HSM3, DNA mismatch repair protein HSM3, Candida albicans

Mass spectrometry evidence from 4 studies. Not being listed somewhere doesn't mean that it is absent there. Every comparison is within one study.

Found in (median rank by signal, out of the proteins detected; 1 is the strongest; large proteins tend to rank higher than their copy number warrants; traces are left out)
cultured cells | rank 2200 of 3600 (3 studies, 1500 to 2300)
bone marrow-derived macrophages (Mus musculus with Candida albicans) | rank 4600 of 9300 (1 study)

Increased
gid5 deletion vs wild type, in Candida albicans cells: 1.8x (n=3)
gid4 deletion vs wild type, 15 min copper stress, in Candida albicans cells: 1.8x (n=3)